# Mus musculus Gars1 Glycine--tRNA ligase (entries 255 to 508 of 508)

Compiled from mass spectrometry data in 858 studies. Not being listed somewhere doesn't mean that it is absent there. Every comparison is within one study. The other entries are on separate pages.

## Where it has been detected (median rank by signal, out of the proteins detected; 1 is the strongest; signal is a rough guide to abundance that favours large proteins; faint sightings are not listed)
* intestine  #1300 of 7600 (3 studies, 400 to 2300)
* left ventricle  #1000 of 4700 (6 studies, 780 to 1300)
* quadriceps muscle  #840 of 3100 (3 studies, 450 to 1400)
* thoracic aorta  #1300 of 7900 (1 study)
* blood plasma  #750 of 2400 (1 study)
* small intestine epithelium  #990 of 4200 (2 studies, 920 to 1100)
* right ventricle  #1100 of 4800 (4 studies, 790 to 1300)
* mammary tumor cells  #810 of 2800 (2 studies, 270 to 1400)
* bone marrow neutrophils  #980 of 4000 (3 studies, 740 to 1200)
* prostate  #860 of 3100 (2 studies, 810 to 910)
* hepatocellular carcinoma tumor  #510 of 1100 (1 study)
* forearm bone  #1200 of 6400 (1 study)
* blood myeloid cells  #1200 of 6000 (1 study)
* alveolar type 2 cells  #970 of 3700 (1 study)
* gonadal white adipocytes  #1400 of 7600 (1 study)
* marginal zone B cells  #1100 of 4900 (1 study)
* splenic marginal zone B cells  #1100 of 4900 (1 study)
* cortical thymic epithelial cells  #880 of 2900 (1 study)
* kidney abscess (Mus musculus with Staphylococcus aureus)  #740 of 2100 (1 study)
* nucleus accumbens  #700 of 1900 (3 studies, 550 to 960)
* frontal cortex  #1100 of 4200 (3 studies, 920 to 1300)
* cecal submucosal edema  #750 of 2100 (1 study)
* microglia  #1200 of 5200 (9 studies, middle half 970 to 1400)
* kidney  #1200 of 5100 (26 studies, middle half 900 to 1300)
* pelvis  #1300 of 6100 (1 study)
* colon epithelium (Mus musculus with Citrobacter rodentium)  #1300 of 6300 (1 study)
* peritoneal mast cells  #1200 of 4700 (1 study)
* colon crypt stem cells  #680 of 1600 (1 study)
* heart  #1000 of 3600 (33 studies, middle half 790 to 1200)
* colon absorptive progenitor cells  #690 of 1600 (1 study)
* ileum (Mus musculus with Schistosoma mansoni)  #560 of 1100 (1 study)
* intestinal epithelial cells  #1500 of 7300 (1 study)
* colon secretory progenitor cells  #580 of 1100 (1 study)
* oocytes and preimplantation embryos  #890 of 2600 (1 study)
* aorta  #1100 of 4000 (4 studies, 1000 to 1500)
* suprachiasmatic nucleus  #680 of 1500 (1 study)
* colon enterocytes  #680 of 1500 (1 study)
* liver  #1200 of 4800 (86 studies, middle half 950 to 1400)
* macrophages  #1300 of 5500 (2 studies, 1300 to 1400)
* liver endothelial cells  #1100 of 4100 (1 study)
* kidney tubules  #1400 of 6100 (2 studies, 1300 to 1500)
* circle of Willis  #1100 of 4000 (1 study)
* cerebellum  #1100 of 3600 (11 studies, middle half 1000 to 1200)
* hepatocytes  #1500 of 6600 (3 studies, 610 to 2300)
* dentate gyrus  #1100 of 3800 (2 studies, 380 to 1900)
* calvaria  #1300 of 4600 (1 study)
* sperm  #1300 of 4200 (3 studies, 900 to 1500)
* cornea  #670 of 1100 (1 study)
* olfactory bulb  #1200 of 3600 (3 studies, 360 to 1300)
* tear fluid  #740 of 1300 (2 studies, 620 to 860)
* aortic root  #1000 of 2400 (1 study)
* LSK hematopoietic stem and progenitor cells  #810 of 1500 (1 study)
* splenic CD4+ T cells  #880 of 1700 (1 study)
* tendon  #1300 of 3600 (1 study)
* kidney cortex  #920 of 1800 (1 study)
* bone marrow-derived macrophages (Mus musculus with Mycobacterium avium)  #1000 of 2100 (1 study)
* ascites  #840 of 1500 (2 studies, 610 to 1100)
* ileum  #890 of 1600 (3 studies, 580 to 910)
* EpH4 cells  #950 of 1800 (1 study)
* Hoxb8-FL cells  #1100 of 2600 (1 study)
* hippocampal CA pyramidal cell layer  #1400 of 3800 (1 study)
* dentate gyrus granule cell layer  #1400 of 3700 (1 study)
* glomerular endothelial cells  #1500 of 4000 (1 study)
* cochlea  #880 of 1500 (1 study)
* intestinal crypts  #1400 of 3800 (2 studies, 1000 to 1800)
* medial prefrontal cortex  #1100 of 2400 (1 study)
* brain endothelial cells  #1500 of 4300 (5 studies, 740 to 1600)
* glomerulus  #1500 of 4200 (5 studies, 820 to 3200)
* cerebrospinal fluid  #1300 of 2800 (1 study)
* primary hepatocytes  #1700 of 4900 (2 studies, 660 to 2700)
* Purkinje cells  #1300 of 2600 (1 study)
* renal proximal tubule cells  #1100 of 2000 (1 study)
* kidney (Mus musculus with Mouse kidney parvovirus)  #1100 of 2100 (1 study)
* motor cortex  #1100 of 2100 (1 study)
* Hoxb8-derived neutrophils  #1600 of 3900 (1 study)
* splenic red pulp macrophages  #2100 of 6400 (1 study)
* liver-recruited macrophages  #1800 of 4600 (1 study)
* ventral mesencephalon  #1000 of 1500 (1 study)
* ear dermis  #1200 of 2000 (1 study)
* superior mesenteric artery  #1500 of 2400 (1 study)
* cortical GFP-negative cells  #2000 of 3900 (2 studies, 1700 to 2400)
* mesangial cells  #2200 of 3500 (1 study)
* mammary xenograft tumor (Homo sapiens with Mus musculus)  #4500 of 8100 (1 study)
* hippocampal graft (Homo sapiens with Mus musculus)  #4400 of 7600 (1 study)

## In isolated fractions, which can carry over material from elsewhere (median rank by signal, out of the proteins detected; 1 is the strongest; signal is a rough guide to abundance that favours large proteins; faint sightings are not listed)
* embryonic fibroblasts, cytoplasm  #71 of 2000 (1 study)
* MH-S cells, extracellular vesicles  #130 of 4300 (1 study)
* Renca cells, extracellular vesicles  #59 of 840 (1 study)
* primary myoblasts, cytoplasm  #140 of 3800 (1 study)
* cancer-associated fibroblasts, culture medium  #170 of 3400 (1 study)
* gastrocnemius muscle, soluble fraction  #190 of 4300 (1 study)
* skeletal muscle, cytosol  #130 of 1500 (1 study)
* embryonic stem cells, cytosol  #200 of 3300 (1 study)
* bone marrow neutrophils, neutrophil extracellular traps (Mus musculus with SFTS virus)  #260 of 4200 (1 study)
* C2C12 cells, cytoplasm  #340 of 6900 (1 study)
* bone marrow, cytoplasm  #370 of 7300 (1 study)
* SCLC cells, extracellular vesicles  #220 of 2300 (1 study)
* hepatic stellate cells, cytosol  #270 of 3100 (1 study)
* liver, post-nuclear supernatant  #310 of 3800 (1 study)
* embryonic stem cells, nucleus  #320 of 4200 (1 study)
* brain endothelial cells, culture medium  #220 of 2000 (1 study)
* embryonic fibroblasts, membranes  #310 of 3700 (1 study)
* pancreatic cancer cells, culture medium  #270 of 2800 (1 study)
* small intestinal epithelial cells, cytosol  #370 of 4900 (1 study)
* Tm1 cells, culture medium  #170 of 940 (1 study)
* 4T1 cells, extracellular vesicles  #190 of 1100 (1 study)
* Neuro-2a cells, soluble fraction  #200 of 1300 (1 study)
* heart left ventricle, soluble fraction  #360 of 3800 (1 study)
* TKE2 cells, extracellular vesicles  #200 of 1200 (1 study)
* cortical neuron neurites, neurites  #390 of 4500 (1 study)
* retina photoreceptor segments, photoreceptor segments  #330 of 3000 (1 study)
* MC38 cells, culture medium  #260 of 1800 (1 study)
* brown adipose tissue, mitochondria  #410 of 4300 (1 study)
* mesothelial cells, cytosol  #420 of 4200 (1 study)
* 9091 pancreatic cancer cells, culture medium  #340 of 2700 (1 study)
* cortical neurons, membranes  #300 of 1900 (1 study)
* hippocampus, cytosol  #600 of 7800 (1 study)
* T-cell blasts, exosomes  #400 of 3500 (1 study)
* Melan-a cells, culture medium  #200 of 850 (1 study)
* bone marrow neutrophils, neutrophil extracellular traps  #510 of 4600 (1 study)
* brain endothelial cells, extracellular vesicles  #540 of 4900 (1 study)
* cerebral cortex, cytosol  #710 of 8200 (1 study)
* cortical neurons, axons  #260 of 1100 (1 study)
* cortical neuron soma, soma  #610 of 5800 (1 study)
* dermal microvascular endothelial cells, extracellular vesicles  #460 of 3300 (1 study)
* stem cells, chromatin  #530 of 4300 (1 study)
* retina outer nuclear layer, outer nuclear layer  #460 of 3200 (1 study)
* MIN6 cells, extracellular vesicles  #270 of 1100 (1 study)
* 8661 pancreatic cancer cells, culture medium  #420 of 2600 (1 study)
* T-cell blasts, T-cell immunological synaptosomes  #480 of 3300 (1 study)
* pancreas, soluble fraction  #550 of 4000 (1 study)
* MIN6 cells, culture medium  #290 of 1100 (1 study)
* intestinal organoids, mitochondria  #480 of 2700 (1 study)
* astrocytes, culture medium  #560 of 3400 (1 study)
* hepatocytes, culture medium  #360 of 1400 (1 study)
* E0771 LM2 cells, plasma membrane  #590 of 3300 (1 study)
* skeletal muscle, soluble fraction  #570 of 3100 (1 study)
* brain, synaptic vesicles  #600 of 3100 (1 study)
* iKras PDAC cells, RNA-bound proteins (OOPS interface)  #520 of 2200 (1 study)
* iKras PDAC cells, OOPS organic phase  #600 of 2600 (1 study)
* reprogrammed hepatocytes, culture medium  #490 of 1700 (1 study)
* brain microvessels, microvascular fragments  #1100 of 9100 (1 study)
* epiblast stem cells, chromatin  #760 of 4000 (1 study)
* cortical cultures, culture medium (Mus musculus with Human alphaherpesvirus 1)  #610 of 2600 (1 study)
* lung, extracellular vesicles  #740 of 3600 (1 study)
* liver, cytoplasm  #1000 of 6600 (1 study)
* brain and spinal cord, myelin  #870 of 4400 (1 study)
* cerebral cortex, synaptoneurosomes  #1200 of 8600 (1 study)
* heart, mitochondria  #730 of 3000 (1 study)
* mesothelial cells, membranes  #1000 of 6000 (1 study)
* frontal cortex, synaptosomes  #770 of 3000 (1 study)
* retina, membranes  #910 of 4200 (1 study)
* striatum synaptosomes, synaptosomes  #710 of 2500 (1 study)
* cortical cultures, culture medium  #710 of 2500 (1 study)
* spinal cord, insoluble fraction  #880 of 3800 (1 study)
* heart, membranes  #1000 of 4900 (1 study)
* bone marrow, membranes  #1400 of 8500 (1 study)
* cerebral cortex, synaptosomes  #1200 of 6400 (2 studies, 910 to 1600)
* hepatic stellate cells, membranes  #1000 of 3900 (1 study)
* striatum, synaptosomes  #1500 of 7800 (1 study)
* small intestinal epithelial cells, membranes  #1400 of 6400 (1 study)
* brain, membranes  #1400 of 4600 (1 study)
* hippocampus, synaptosomes  #1500 of 5000 (3 studies, 850 to 1700)
* lung, nuclear extract  #1900 of 7400 (1 study)
* embryonic stem cells, chromatin  #2000 of 7900 (1 study)

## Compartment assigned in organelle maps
* cytosol  RAW264.7 cells
* actin-binding proteins  cortical neurons, primary neurons

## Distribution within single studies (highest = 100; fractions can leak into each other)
* podocytes 100, glomerular endothelial cells 69, mesangial cells 27
* thymus 100, spleen 58, lung 41, kidney 29
* skeletal muscle 100, muscle-tendon junction 87, tendon 45
* BV-2 cells 100, cultured microglia 53, microglia 17
* skeletal muscle 100, small intestine 72, large intestine 69, gonadal adipose tissue 61, down to lung 29
* sciatic nerve 100, paw skin 87, dorsal root ganglion 82, dorsal spinal cord 48
* fractions of neural stem cells: cytosol 100, whole 47, nucleus 9
* fractions of 4T1 cells: large extracellular vesicles 100, blebbisomes 91, small extracellular vesicles 89, 2800 g pellet 71, down to motile vesicles 22

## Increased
* high-fat diet vs regular chow diet, 6 months [aorta of Ldlr-deficient mice]: 2.3-fold (n=4)
* LPS + IL-4 stimulation vs naive [primary B cells from mouse lymph nodes, activated in culture]: 2.9-fold (n=3)
* activated vs naive [primary B cells from mouse lymph nodes]: 1.9-fold (n=3)
* LPS and IL-4 (24 h) vs naive [CD19+ B cells sorted from lymph nodes of adult C57BL/6 mice]: 2-fold (n=3)
* TLR9 ligand added vs none, in wild-type B cells stimulated with anti-IgM and anti-CD40 [splenic CD23+ B cells from mice, purified and stimulated in vitro]: 1.8-fold (n=4)
* TLR9 ligand added vs none, in Rock1 knockout B cells stimulated with anti-IgM and anti-CD40 [splenic CD23+ B cells from mice, purified and stimulated in vitro]: 1.8-fold (n=4)
* anti-CD40 + IL-4 (40 h) vs naive [B cells purified from lymph nodes of adult C57BL/6 mice]: 1.9-fold (n=3)
* anti-IgM (40 h) vs naive [B cells purified from lymph nodes of adult C57BL/6 mice]: 2.4-fold (n=3)
* anti-IgM + anti-CD40 (40 h) vs naive [B cells purified from lymph nodes of adult C57BL/6 mice]: 2.7-fold (n=3)
* anti-IgM + anti-CD40 + IL-4 (40 h) vs naive [B cells purified from lymph nodes of adult C57BL/6 mice]: 2.8-fold (n=3)
* anti-IgM + IL-4 (40 h) vs naive [B cells purified from lymph nodes of adult C57BL/6 mice]: 2.2-fold (n=3)
* FOXO inhibitor vs none, both under mTOR inhibitor for 5 days [single pre-implantation mouse embryos]: 1.5-fold (n=4)
* leukemia with heterozygous mutant IL7R vs control pro/pre-B cells [sorted CD45-intermediate B220-intermediate IgM-negative pro- and pre-B cell precursors from bone marrow of mice]: 1.8-fold (n=3)
* leukemia with homozygous mutant IL7R vs control pro/pre-B cells [sorted CD45-intermediate B220-intermediate IgM-negative pro- and pre-B cell precursors from bone marrow of mice]: 1.6-fold (n=3)
* 24 h anti-CD3/CD28 activation vs resting, wild type [naive CD4 T cells sorted from lymph nodes of mice]: 3.2-fold (n=3)
* CD3/CD28 stimulation for 48 h vs not stimulated, Foxk1 knockout [CD8+ T cells from wild-type mice]: 2.1-fold (n=4)
* day 3 vs day 0 of reprogramming, wild-type [mouse embryonic fibroblasts and early iPSC colonies during reprogramming with Yamanaka factors]: 2.6-fold (n=3)
* day 3 vs day 0 of reprogramming, CYLD-deficient [mouse embryonic fibroblasts and early iPSC colonies during reprogramming with Yamanaka factors]: 2.3-fold (n=3)
* 72 h of epiblast-like cell induction vs untreated [mouse embryonic stem cells (E14TG2a) differentiated towards epiblast-like cells]: 1.5-fold (n=4)
* Elp3 knockout vs control, both DMSO [mouse EPP2 pancreatic cancer cells with doxycycline-induced Cas9]: 1.6-fold (n=5)
* Ctu1 knockout vs control, both with 50 nM rapamycin [mouse EPP2 pancreatic cancer cells with doxycycline-induced Cas9]: 1.8-fold (n=5)
* Elp3 knockout vs control, both with 50 nM rapamycin [mouse EPP2 pancreatic cancer cells with doxycycline-induced Cas9]: 1.9-fold (n=5)
* muscle-specific Taz knockout vs wild type, both on high-fat control diet [gastrocnemius muscle of adult male mice]: 2.2-fold (n=5)
* muscle-specific Taz knockout vs wild type, both on high-fat diet with fish oil [gastrocnemius muscle of adult male mice]: 2-fold (n=4)
* Ssbp1 knockout vs control [ultrapure mitochondria isolated from hearts of 11-week-old mice]: 3.7-fold (n=5)
* Ssbp1 knockout vs control [ultrapure mitochondria isolated from hearts of 17-week-old mice]: 4.4-fold (n=5)
* heterozygous Chchd10 mutant knock-in vs wild type [heart tissue of mice]: 2.6-fold (n=4)
* cardiac-specific Cox10 knockout vs wild type [heart of young mice]: 2.2-fold (n=5)
* Polrmt knockout vs control [Percoll-purified mitochondria from hearts of mice]: 22-fold (n=9)
* Tfam knockout vs control [Percoll-purified mitochondria from hearts of mice]: quantified only in Tfam KO (n=2)
* Mterf4 knockout vs control [Percoll-purified mitochondria from hearts of mice]: quantified only in Mterf4 KO (n=4)
* Lrpprc knockout vs control [Percoll-purified mitochondria from hearts of mice]: 14-fold (n=3); this study has 2 more such comparisons
* Barth syndrome model vs wild type, both given solvent [heart tissue of mice]: 13-fold (n=3)
* cardiomyocyte Rhot1/2 knockout vs control, at 1 day of age [left ventricular heart tissue of mice with cardiomyocyte-selective Rhot1/2 deletion or controls]: 1.4-fold (n=6)
* hypoxia (10% O2) 48 h vs normoxia [mouse HL-1 cardiomyocyte cells]: 1.5-fold (n=3)
* Stard7 intestinal epithelial knockout vs Stard7 floxed control, in Apc+/Min mice [intestinal crypts from 100-day-old Apc+/Min mice]: 1.6-fold (n=5)
* Coxiella burnetii infection vs uninfected [extracellular vesicles from J774 mouse macrophage cultures]: 1.5-fold
* Slc33a1 knockout with empty vector vs Slc33a1 cDNA add-back [Slc33a1 knockout KPK mouse lung cancer cells]: 1.7-fold (n=3)
* hepatocyte Tsc1 knockout with RagA GTP vs wild type [livers of adult female mice after 24 h fasting]: 1.6-fold (n=4)
* liver-specific Lonp1 knockout vs wild type [liver of mice]: 2.9-fold (n=3)
* hepatocyte-specific Atg7 knockout vs control [cytoplasmic fraction of livers from 3-month-old C57BL/6 mice]: 2.5-fold
* hepatocyte Atg7 knockout with p62 S351A vs control [cytoplasmic fraction of livers from 3-month-old C57BL/6 mice]: 1.7-fold
* 24 h activation with anti-CD3/CD28 vs resting, young mice [naive CD4+ T cells purified from spleens of mice]: 2.3-fold (n=3)
* 24 h 2D culture of primary hepatocytes vs whole liver [primary hepatocytes isolated from liver of adult male C57BL/6NTac mice and 2D-cultured vs liver of adult male C57BL/6NTac mice]: 2.2-fold (n=8)
* Mfn2 knockout vs control, at 8 weeks [YFP-high sorted Purkinje neurons of mice]: 2-fold (n=3)
* activated (CD11a-positive) vs control (CD11a-negative) CD4+ T cells, in wild-type mice [flow-sorted splenic CD4+ T cells from Plasmodium chabaudi-infected mice at day 6 of infection]: 1.7-fold (n=3)
* activated (CD11a-positive) vs control (CD11a-negative) CD4+ T cells, in P2rx7 knockout mice [flow-sorted splenic CD4+ T cells from Plasmodium chabaudi-infected mice at day 6 of infection]: 2.3-fold (n=3)

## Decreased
* trametinib plus nintedanib (7 days) vs untreated [secreted proteins in concentrated culture supernatant of mouse 9091 pancreatic cancer cells]: 1.7-fold (n=3)
* mTOR inhibitor (5 days) vs normal E4.5 [single pre-implantation mouse embryos]: 1.9-fold (n=4)
* 4 weeks vs 1 week of age [brain of C57BL/6J mice]: 1.6-fold (n=9)
* Zbed6 knockout vs wild type [C2C12 mouse myoblast cells]: 1.9-fold
* CYLD-deficient vs wild-type, day 3 of reprogramming [mouse embryonic fibroblasts and early iPSC colonies during reprogramming with Yamanaka factors]: 1.9-fold (n=3)
* CYLD-deficient vs wild-type, day 4 of reprogramming [mouse embryonic fibroblasts and early iPSC colonies during reprogramming with Yamanaka factors]: 2-fold (n=3)
* 48 h vs 0 h [mouse embryonic stem cell-derived gastruloids]: 1.6-fold (n=3)
* p62 T352A knock-in vs p62 wild type, both with hepatocyte Atg7 knockout [cytoplasmic fraction of livers from 3-month-old C57BL/6 mice]: 2-fold
* 450 mOsm/l medium vs 350 mOsm/l control, both at 37 °C [quiescent primary lung fibroblasts from mice, grown to confluence in culture]: 1.4-fold (n=2)
* 4F mini-oocytes (day 21) vs in vivo fully grown oocytes [oocyte-like cells (mini-oocytes) induced in culture from mouse embryonic stem cells vs fully grown oocytes collected from ovaries of mice]: 2-fold (n=3)
* 8F mini-oocytes (day 21) vs in vivo fully grown oocytes [oocyte-like cells (mini-oocytes) induced in culture from mouse embryonic stem cells vs fully grown oocytes collected from ovaries of mice]: 1.7-fold (n=3)
* 4 weeks vs 1 week of age [spleen of C57BL/6J mice]: 1.5-fold (n=10)

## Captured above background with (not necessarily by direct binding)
* EU-labelled vs no-EU control, 0 h of NANOG degradation [EU-RNA click-chemistry pull-downs from mouse embryonic stem cells]: quantified only in EU 0 h (n=3)

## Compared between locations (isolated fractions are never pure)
* MoVes vs small EVs [extracellular vesicles from mouse 4T1 breast cancer cells]: 3.5-fold lower (n=3)
* MoVes vs large EVs [extracellular vesicles from mouse 4T1 breast cancer cells]: 5.2-fold lower (n=3)
* brain capillary fraction vs whole brain lysate [Mus musculus]: 4.2-fold lower (n=4)
* isolated brain endothelial cells vs full brain tissue [Mus musculus]: 1.6-fold lower (n=4)
* dorsal spinal cord vs dorsal root ganglia [Mus musculus]: 1.7-fold lower (n=6)
* heart vs skeletal muscle [Mus musculus]: 2.3-fold lower (n=4)
* kidney vs brain [Mus musculus]: 1.7-fold lower (n=2)
* kidney vs liver, ZT7 [Mus musculus nuclear extract]: 1.8-fold higher (n=3)
* liver vs brain [Mus musculus]: 1.5-fold lower (n=2)
* lung vs liver, ZT7 [Mus musculus nuclear extract]: 4.3-fold higher (n=3)
* mesangial cells vs endothelial cells [Mus musculus]: 2.4-fold lower (n=5)
* nucleus vs whole cell input [mouse neural stem cells]: 5.4-fold lower (n=4)
* nucleus vs cytosol [mouse neural stem cells]: 11-fold lower (n=4)
* outer nuclear layer vs photoreceptor segments, in control mice [Mus musculus]: 1.6-fold lower (n=6)
* exosomes vs parental cell lysate [Mus musculus T-cell blasts]: 2.9-fold lower (n=3)
* tendon vs central muscle [soleus muscle of mice, dissected into parts]: 2.2-fold lower (n=4)
* tendon vs muscle-tendon junction [soleus muscle of mice, dissected into parts]: 2-fold lower (n=4)

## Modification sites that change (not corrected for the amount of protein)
* S319 phosphorylation (Q9CZD3): wild-type ULK1 vs kinase-dead ULK1 [mouse embryonic fibroblast lysate immobilized on beads, on-bead in vitro kinase assay]: 11-fold higher (n=3)
* S643 phosphorylation (Q9CZD3): dexamethasone vs untreated, both insulin-stimulated [mouse 3T3-L1 adipocytes differentiated in culture]: 1.9-fold lower (n=4)
* S643 phosphorylation (Q9CZD3): dexamethasone vs untreated, both unstimulated [mouse 3T3-L1 adipocytes differentiated in culture]: 1.8-fold lower (n=4)